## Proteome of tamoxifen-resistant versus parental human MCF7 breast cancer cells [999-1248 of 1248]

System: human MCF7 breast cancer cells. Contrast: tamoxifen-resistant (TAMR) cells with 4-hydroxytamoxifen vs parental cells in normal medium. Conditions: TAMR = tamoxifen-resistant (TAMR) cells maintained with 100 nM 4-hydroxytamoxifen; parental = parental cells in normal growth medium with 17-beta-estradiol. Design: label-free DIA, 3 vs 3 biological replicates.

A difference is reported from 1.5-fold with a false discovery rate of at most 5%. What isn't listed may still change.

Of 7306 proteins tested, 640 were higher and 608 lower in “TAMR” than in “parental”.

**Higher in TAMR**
• ATP6AP2, Renin receptor: 1.6×, 3/3 agree
• PNPLA8, Calcium-independent phospholipase A2-gamma: 1.6×, 3/3 agree
• ATP6AP1, V-type proton ATPase subunit S1: 1.6×, 3/3 agree
• ICE2, Little elongation complex subunit 2: 1.6×, 3/3 agree
• CD55, Complement decay-accelerating factor: 1.6×, 3/3 agree
• KIF13B, Kinesin-like protein KIF13B: 1.6×, 3/3 agree
• PCBD2, Pterin-4-alpha-carbinolamine dehydratase 2: 1.6×, 3/3 agree
• RGS3, Regulator of G-protein signaling 3: 1.6×, 3/3 agree
• NFIB, Nuclear factor 1 B-type: 1.6×, 3/3 agree
• LNPK, Endoplasmic reticulum junction formation protein lunapark: 1.6×, 3/3 agree
• SPRYD4, SPRY domain-containing protein 4: 1.6×, 3/3 agree
• PTDSS1, Phosphatidylserine synthase 1: 1.6×, 3/3 agree
• LAGE3, EKC/KEOPS complex subunit LAGE3: 1.6×, 3/3 agree
• PPP3CA, Protein phosphatase 3 catalytic subunit alpha: 1.6×, 3/3 agree
• SLC11A2, Natural resistance-associated macrophage protein 2: 1.6×, 3/3 agree
• HDAC7, Histone deacetylase 7: 1.6×, 3/3 agree
• SDF2, Stromal cell-derived factor 2: 1.6×, 3/3 agree
• PDCD6, Programmed cell death protein 6: 1.6×, 3/3 agree
• FAT1, Protocadherin Fat 1: 1.6×, 3/3 agree
• GNPNAT1, Glucosamine 6-phosphate N-acetyltransferase: 1.6×, 3/3 agree
• LMBRD2, G-protein coupled receptor-associated protein LMBRD2: 1.6×, 3/3 agree
• DOCK5, Dedicator of cytokinesis protein 5: 1.6×, 3/3 agree
• SIX4, Homeobox protein SIX4: 1.6×, 3/3 agree
• WWP2, NEDD4-like E3 ubiquitin-protein ligase WWP2: 1.6×, 3/3 agree
• ZNF22, Zinc finger protein 22: 1.6×, 3/3 agree
• OTULIN, Ubiquitin thioesterase otulin: 1.6×, 3/3 agree
• SLC35B2, Adenosine 3'-phospho 5'-phosphosulfate transporter 1: 1.6×, 3/3 agree
• NCEH1, Neutral cholesterol ester hydrolase 1: 1.6×, 3/3 agree
• KHDRBS3, KH domain-containing, RNA-binding, signal transduction-associated protein 3: 1.6×, 3/3 agree
• FAM241A, Uncharacterized protein FAM241A: 1.6×, 3/3 agree
• TRIP10, Cdc42-interacting protein 4: 1.6×, 3/3 agree
• TFB2M, Dimethyladenosine transferase 2, mitochondrial: 1.6×, 3/3 agree
• FSD1, Fibronectin type III and SPRY domain-containing protein 1: 1.6×, 3/3 agree
• RPS6KA5, Ribosomal protein S6 kinase alpha-5: 1.6×, 3/3 agree
• OTUD6B, Deubiquitinase OTUD6B: 1.6×, 3/3 agree
• DESI1, Desumoylating isopeptidase 1: 1.6×, 3/3 agree
• MB21D2, Nucleotidyltransferase MB21D2: 1.6×, 3/3 agree
• KIAA1191, Putative monooxygenase p33MONOX: 1.6×, 3/3 agree
• THTPA, Thiamine-triphosphatase: 1.6×, 3/3 agree
• C8orf82, UPF0598 protein C8orf82: 1.6×, 3/3 agree
• WWP1, NEDD4-like E3 ubiquitin-protein ligase WWP1: 1.6×, 3/3 agree
• TMEM165, Putative divalent cation/proton antiporter TMEM165: 1.6×, 3/3 agree
• LUZP1, Leucine zipper protein 1: 1.6×, 3/3 agree
• ZNF740, Zinc finger protein 740: 1.6×, 3/3 agree
• NPEPL1, Probable aminopeptidase NPEPL1: 1.6×, 3/3 agree
• PLCH1, 1-phosphatidylinositol 4,5-bisphosphate phosphodiesterase eta-1: 1.6×, 3/3 agree
• UCK1, Uridine-cytidine kinase 1: 1.6×, 3/3 agree
• ATP11C, Phospholipid-transporting ATPase IG: 1.6×, 3/3 agree
• STX17, Syntaxin-17: 1.6×, 3/3 agree
• SLC38A1, Sodium-coupled neutral amino acid symporter 1: 1.6×, 3/3 agree
• PKP2, Plakophilin-2: 1.6×, 3/3 agree
• DNAJC19, Mitochondrial import inner membrane translocase subunit TIM14: 1.6×, 3/3 agree
• CIAPIN1, Anamorsin: 1.6×, 3/3 agree
• GALNT3, Polypeptide N-acetylgalactosaminyltransferase 3: 1.6×, 3/3 agree
• H1-4, Histone H1.4: 1.6×, 3/3 agree
• MYO6, Unconventional myosin-VI: 1.6×, 3/3 agree
• SEC11C, Signal peptidase complex catalytic subunit SEC11C: 1.6×, 3/3 agree
• SPIN1, Spindlin-1: 1.6×, 3/3 agree
• ATOX1, Copper transport protein ATOX1: 1.6×, 3/3 agree
• HSF1, Heat shock factor protein 1: 1.6×, 3/3 agree
• ARL8A, ADP-ribosylation factor-like protein 8A: 1.6×, 3/3 agree
• PTK7, Inactive tyrosine-protein kinase 7: 1.6×, 3/3 agree
• MCU, Calcium uniporter protein, mitochondrial: 1.6×, 3/3 agree
• ENPP4, Bis(5'-adenosyl)-triphosphatase ENPP4: 1.6×, 3/3 agree
• DCAKD, Dephospho-CoA kinase domain-containing protein: 1.6×, 3/3 agree
• ERAP1, Endoplasmic reticulum aminopeptidase 1: 1.6×, 3/3 agree
• GNPTAB, N-acetylglucosamine-1-phosphotransferase subunits alpha/beta: 1.6×, 3/3 agree
• SETMAR, Histone-lysine N-methyltransferase SETMAR: 1.6×, 3/3 agree
• ACLY, ATP-citrate synthase: 1.6×, 3/3 agree
• HSPE1, 10 kDa heat shock protein, mitochondrial: 1.6×, 3/3 agree
• CMC1, COX assembly mitochondrial protein homolog: 1.6×, 3/3 agree
• ERMP1, Endoplasmic reticulum metallopeptidase 1: 1.6×, 3/3 agree
• FCSK, L-fucose kinase: 1.6×, 3/3 agree
• THOC3, THO complex subunit 3: 1.6×, 3/3 agree
• ARPC5L, Actin-related protein 2/3 complex subunit 5-like protein: 1.6×, 3/3 agree
• RTL8B, Retrotransposon Gag-like protein 8B: 1.6×, 3/3 agree
• TMEM30A, Cell cycle control protein 50A: 1.6×, 3/3 agree
• HEATR3, HEAT repeat-containing protein 3: 1.6×, 3/3 agree
• PHAF1, Phagosome assembly factor 1: 1.6×, 3/3 agree
• DKC1, H/ACA ribonucleoprotein complex subunit DKC1: 1.6×, 3/3 agree
• DHRSX, Polyprenol dehydrogenase: 1.6×, 3/3 agree
• EMG1, Ribosomal RNA small subunit methyltransferase NEP1: 1.6×, 3/3 agree
• TMEM38B, Trimeric intracellular cation channel type B: 1.6×, 3/3 agree
• PBXIP1, Pre-B-cell leukemia transcription factor-interacting protein 1: 1.6×, 3/3 agree
• NUMA1, Nuclear mitotic apparatus protein 1: 1.6×, 3/3 agree
• LTBP1, Latent-transforming growth factor beta-binding protein 1: 1.6×, 3/3 agree
• HEBP2, Heme-binding protein 2: 1.6×, 3/3 agree
• UBA3, NEDD8-activating enzyme E1 catalytic subunit: 1.6×, 3/3 agree
• MRRF, Ribosome-recycling factor, mitochondrial: 1.6×, 3/3 agree
• SIL1, Nucleotide exchange factor SIL1: 1.6×, 3/3 agree
• IDH3G, Isocitrate dehydrogenase [NAD] subunit gamma, mitochondrial: 1.6×, 3/3 agree
• RASEF, Ras and EF-hand domain-containing protein: 1.6×, 3/3 agree
• ALDH18A1, Delta-1-pyrroline-5-carboxylate synthase: 1.6×, 3/3 agree
• INPP5A, Inositol polyphosphate-5-phosphatase A: 1.6×, 3/3 agree
• NKAP, NF-kappa-B-activating protein: 1.6×, 3/3 agree
• COQ8A, Atypical kinase COQ8A, mitochondrial: 1.6×, 3/3 agree
• PTGES2, Prostaglandin E synthase 2: 1.6×, 3/3 agree
• PRPSAP1, Phosphoribosyl pyrophosphate synthase-associated protein 1: 1.6×, 3/3 agree
• PLOD3, Multifunctional procollagen lysine hydroxylase and glycosyltransferase LH3: 1.6×, 3/3 agree
• WIPI1, WD repeat domain phosphoinositide-interacting protein 1: 1.6×, 3/3 agree
• KITLG, Kit ligand: 1.6×, 3/3 agree
• ICA1, Islet cell autoantigen 1: 1.6×, 3/3 agree
• AK1, Adenylate kinase isoenzyme 1: 1.6×, 3/3 agree
• TC2N, Tandem C2 domains nuclear protein: 1.6×, 2/2 agree
• AAMDC, Mth938 domain-containing protein: 1.6×, 3/3 agree
• TMEM109, Voltage-gated monoatomic cation channel TMEM109: 1.6×, 3/3 agree
• UNG, Uracil-DNA glycosylase: 1.6×, 3/3 agree
• PHF1, PHD finger protein 1: 1.6×, 3/3 agree
• DERL1, Derlin-1: 1.6×, 3/3 agree
• G6PC3, Glucose-6-phosphatase 3: 1.6×, 3/3 agree
• TFB1M, Dimethyladenosine transferase 1, mitochondrial: 1.6×, 3/3 agree
• ZFYVE9, Zinc finger FYVE domain-containing protein 9: 1.6×, 3/3 agree
• SLC25A19, Mitochondrial thiamine pyrophosphate carrier: 1.5×, 3/3 agree
• ACY1, Aminoacylase-1: 1.5×, 3/3 agree
• ABHD16A, Phosphatidylserine lipase ABHD16A: 1.5×, 3/3 agree
• ROBO1, Roundabout homolog 1: 1.5×, 3/3 agree
• ZDHHC21, Palmitoyltransferase ZDHHC21: 1.5×, 3/3 agree
• RNF168, E3 ubiquitin-protein ligase RNF168: 1.5×, 3/3 agree
• DNAJA2, DnaJ homolog subfamily A member 2: 1.5×, 3/3 agree
• DCAF16, DDB1- and CUL4-associated factor 16: 1.5×, 3/3 agree
• DTD2, D-aminoacyl-tRNA deacylase 2: 1.5×, 3/3 agree
• PCBD1, Pterin-4-alpha-carbinolamine dehydratase: 1.5×, 3/3 agree
• UBAC2, Ubiquitin-associated domain-containing protein 2: 1.5×, 3/3 agree
• SLC25A36, Solute carrier family 25 member 36: 1.5×, 3/3 agree
• RBMXL1, RNA binding motif protein, X-linked-like-1: 1.5×, 3/3 agree
• ADAM10, Disintegrin and metalloproteinase domain-containing protein 10: 1.5×, 3/3 agree
• IDH2, Isocitrate dehydrogenase [NADP], mitochondrial: 1.5×, 3/3 agree
• CHCHD6, MICOS complex subunit MIC25: 1.5×, 3/3 agree
• RLF, Zinc finger protein Rlf: 1.5×, 3/3 agree
• RSPRY1, RING finger and SPRY domain-containing protein 1: 1.5×, 3/3 agree
• PIP5K1C, Phosphatidylinositol 4-phosphate 5-kinase type-1 gamma: 1.5×, 3/3 agree
• MCCC1, Methylcrotonoyl-CoA carboxylase subunit alpha, mitochondrial: 1.5×, 3/3 agree
• NEK6, Serine/threonine-protein kinase Nek6: 1.5×, 3/3 agree
• PCYT1A, Choline-phosphate cytidylyltransferase A: 1.5×, 3/3 agree
• PCTP, Phosphatidylcholine transfer protein: 1.5×, 3/3 agree
• COQ9, Ubiquinone biosynthesis protein COQ9, mitochondrial: 1.5×, 3/3 agree
• NAAA, N-acylethanolamine-hydrolyzing acid amidase: 1.5×, 3/3 agree
• TOP2B, DNA topoisomerase 2-beta: 1.5×, 3/3 agree
• ERBB2, Receptor tyrosine-protein kinase erbB-2: 1.5×, 3/3 agree
• RABL6, Rab-like protein 6: 1.5×, 3/3 agree
• ILRUN, Protein ILRUN: 1.5×, 3/3 agree
• COA3, Cytochrome c oxidase assembly factor 3 homolog, mitochondrial: 1.5×, 3/3 agree
• MAN1B1, Endoplasmic reticulum mannosyl-oligosaccharide 1,2-alpha-mannosidase: 1.5×, 3/3 agree
• STC2, Stanniocalcin-2: 1.5×, 3/3 agree
• TIMMDC1, Complex I assembly factor TIMMDC1, mitochondrial: 1.5×, 3/3 agree
• SURF1, Surfeit locus protein 1: 1.5×, 3/3 agree
• TRADD, Tumor necrosis factor receptor type 1-associated DEATH domain protein: 1.5×, 3/3 agree
• PDK3, [Pyruvate dehydrogenase (acetyl-transferring)] kinase isozyme 3, mitochondrial: 1.5×, 3/3 agree
• ERBB3, Receptor tyrosine-protein kinase erbB-3: 1.5×, 3/3 agree
• RFXAP, Regulatory factor X-associated protein: 1.5×, 3/3 agree
• COX7B, Cytochrome c oxidase subunit 7B, mitochondrial: 1.5×, 3/3 agree
• LMCD1, LIM and cysteine-rich domains protein 1: 1.5×, 3/3 agree
• EIF4EBP1, Eukaryotic translation initiation factor 4E-binding protein 1: 1.5×, 3/3 agree
• GALNT2, Polypeptide N-acetylgalactosaminyltransferase 2: 1.5×, 3/3 agree
• TAMM41, Phosphatidate cytidylyltransferase, mitochondrial: 1.5×, 3/3 agree
• COPG1, Coatomer subunit gamma-1: 1.5×, 3/3 agree
• ADAM9, Disintegrin and metalloproteinase domain-containing protein 9: 1.5×, 3/3 agree
• PICK1, PRKCA-binding protein: 1.5×, 3/3 agree
• SQLE, Squalene monooxygenase: 1.5×, 3/3 agree
• LRP11, Low-density lipoprotein receptor-related protein 11: 1.5×, 3/3 agree
• THOC2, THO complex subunit 2: 1.5×, 3/3 agree

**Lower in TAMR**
• STXBP2, Syntaxin-binding protein 2: 1.6×, 3/3 agree
• VPS25, Vacuolar protein-sorting-associated protein 25: 1.6×, 3/3 agree
• WASF3, Actin-binding protein WASF3: 1.6×, 3/3 agree
• DARS2, Aspartate--tRNA ligase, mitochondrial: 1.6×, 3/3 agree
• CASK, Peripheral plasma membrane protein CASK: 1.6×, 3/3 agree
• ATP5IF1, ATPase inhibitor, mitochondrial: 1.6×, 3/3 agree
• USP28, Ubiquitin carboxyl-terminal hydrolase 28: 1.6×, 3/3 agree
• CEBPZ, CCAAT/enhancer-binding protein zeta: 1.6×, 3/3 agree
• MPDZ, Multiple PDZ domain protein: 1.6×, 3/3 agree
• IFT43, Intraflagellar transport protein 43 homolog: 1.6×, 2/2 agree
• UTP20, Small subunit processome component 20 homolog: 1.6×, 3/3 agree
• MACROD1, ADP-ribose glycohydrolase MACROD1: 1.6×, 3/3 agree
• SNX30, Sorting nexin-30: 1.6×, 3/3 agree
• CCNB2, G2/mitotic-specific cyclin-B2: 1.6×, 3/3 agree
• IREB2, Iron-responsive element-binding protein 2: 1.6×, 3/3 agree
• INTS6, Integrator complex subunit 6: 1.6×, 3/3 agree
• SETDB1, Histone-lysine N-methyltransferase SETDB1: 1.6×, 3/3 agree
• DHRS4, Dehydrogenase/reductase SDR family member 4: 1.6×, 3/3 agree
• AEBP2, Zinc finger protein AEBP2: 1.6×, 3/3 agree
• DOCK6, Dedicator of cytokinesis protein 6: 1.6×, 3/3 agree
• XYLB, Xylulose kinase: 1.6×, 3/3 agree
• SUFU, Suppressor of fused homolog: 1.6×, 3/3 agree
• HADHB, Trifunctional enzyme subunit beta, mitochondrial: 1.6×, 3/3 agree
• P4HA2, Prolyl 4-hydroxylase subunit alpha-2: 1.6×, 3/3 agree
• MARCKSL1, MARCKS-related protein: 1.6×, 3/3 agree
• DNM3, Dynamin-3: 1.6×, 3/3 agree
• BLVRA, Biliverdin reductase A: 1.6×, 3/3 agree
• SERF2, Small EDRK-rich factor 2: 1.6×, 3/3 agree
• MAZ, Myc-associated zinc finger protein: 1.6×, 3/3 agree
• M6PR, Cation-dependent mannose-6-phosphate receptor: 1.6×, 3/3 agree
• RNF115, E3 ubiquitin-protein ligase RNF115: 1.6×, 3/3 agree
• DLGAP5, Disks large-associated protein 5: 1.6×, 3/3 agree
• PPP2R3A, Serine/threonine-protein phosphatase 2A regulatory subunit B'' subunit alpha: 1.6×, 3/3 agree
• ARHGEF18, Rho guanine nucleotide exchange factor 18: 1.6×, 3/3 agree
• SLC5A6, Sodium-dependent multivitamin transporter: 1.6×, 3/3 agree
• GCA, Grancalcin: 1.6×, 3/3 agree
• ABRACL, Costars family protein ABRACL: 1.6×, 3/3 agree
• SNX4, Sorting nexin-4: 1.6×, 3/3 agree
• PKP3, Plakophilin-3: 1.6×, 3/3 agree
• ENDOD1, Endonuclease domain-containing 1 protein: 1.5×, 3/3 agree
• YBX2, Y-box-binding protein 2: 1.5×, 3/3 agree
• ZFC3H1, Zinc finger C3H1 domain-containing protein: 1.5×, 3/3 agree
• BAIAP2, BAR/IMD domain-containing adapter protein 2: 1.5×, 3/3 agree
• SNX5, Sorting nexin-5: 1.5×, 3/3 agree
• POLR1A, DNA-directed RNA polymerase I subunit RPA1: 1.5×, 3/3 agree
• ARHGEF1, Rho guanine nucleotide exchange factor 1: 1.5×, 3/3 agree
• PPP2R1B, Serine/threonine-protein phosphatase 2A 65 kDa regulatory subunit A beta isoform: 1.5×, 3/3 agree
• PKMYT1, Membrane-associated tyrosine- and threonine-specific cdc2-inhibitory kinase: 1.5×, 3/3 agree
• PIK3C2B, Phosphatidylinositol 4-phosphate 3-kinase C2 domain-containing subunit beta: 1.5×, 3/3 agree
• BORCS5, BLOC-1-related complex subunit 5: 1.5×, 3/3 agree
• C2CD5, C2 domain-containing protein 5: 1.5×, 3/3 agree
• ADAT1, tRNA-specific adenosine deaminase 1: 1.5×, 3/3 agree
• CSNK1G1, Casein kinase I isoform gamma-1: 1.5×, 3/3 agree
• SLC25A30, Kidney mitochondrial carrier protein 1: 1.5×, 3/3 agree
• ADGRE5, Adhesion G protein-coupled receptor E5: 1.5×, 3/3 agree
• DHPS, Deoxyhypusine synthase: 1.5×, 3/3 agree
• PDLIM7, PDZ and LIM domain protein 7: 1.5×, 3/3 agree
• ZBTB1, Zinc finger and BTB domain-containing protein 1: 1.5×, 3/3 agree
• PMS2, Mismatch repair endonuclease PMS2: 1.5×, 3/3 agree
• HOMER3, Homer protein homolog 3: 1.5×, 3/3 agree
• CHURC1, Protein Churchill: 1.5×, 3/3 agree
• CCP110, Centriolar coiled-coil protein of 110 kDa: 1.5×, 3/3 agree
• DHRS11, Dehydrogenase/reductase SDR family member 11: 1.5×, 3/3 agree
• IFRD2, Interferon-related developmental regulator 2: 1.5×, 3/3 agree
• PEPD, Xaa-Pro dipeptidase: 1.5×, 3/3 agree
• FGFR4, Fibroblast growth factor receptor 4: 1.5×, 3/3 agree
• ADAM17, Disintegrin and metalloproteinase domain-containing protein 17: 1.5×, 3/3 agree
• USP11, Ubiquitin carboxyl-terminal hydrolase 11: 1.5×, 3/3 agree
• MRTFB, Myocardin-related transcription factor B: 1.5×, 3/3 agree
• NIT1, Deaminated glutathione amidase: 1.5×, 3/3 agree
• DUSP23, Dual specificity protein phosphatase 23: 1.5×, 3/3 agree
• CBX2, Chromobox protein homolog 2: 1.5×, 3/3 agree
• GNL1, Guanine nucleotide-binding protein-like 1: 1.5×, 3/3 agree
• CTTNBP2NL, CTTNBP2 N-terminal-like protein: 1.5×, 3/3 agree
• PARP2, Poly [ADP-ribose] polymerase 2: 1.5×, 3/3 agree
• CBL, E3 ubiquitin-protein ligase CBL: 1.5×, 3/3 agree
• PRKD2, Serine/threonine-protein kinase D2: 1.5×, 3/3 agree
• C1orf122, Uncharacterized protein C1orf122: 1.5×, 3/3 agree
• ARSB, Arylsulfatase B: 1.5×, 3/3 agree
• STRN, Striatin: 1.5×, 3/3 agree
• TNRC6C, Trinucleotide repeat-containing gene 6C protein: 1.5×, 3/3 agree
• ADD3, Gamma-adducin: 1.5×, 3/3 agree
• EPN2, Epsin-2: 1.5×, 3/3 agree
• IAH1, Isoamyl acetate-hydrolyzing esterase 1 homolog: 1.5×, 3/3 agree
• CEP43, Centrosomal protein 43: 1.5×, 3/3 agree
• VPS41, Vacuolar protein sorting-associated protein 41 homolog: 1.5×, 3/3 agree
• UBE2L6, Ubiquitin/ISG15-conjugating enzyme E2 L6: 1.5×, 3/3 agree
• SNF8, Vacuolar-sorting protein SNF8: 1.5×, 3/3 agree
• ATRAID, All-trans retinoic acid-induced differentiation factor: 1.5×, 3/3 agree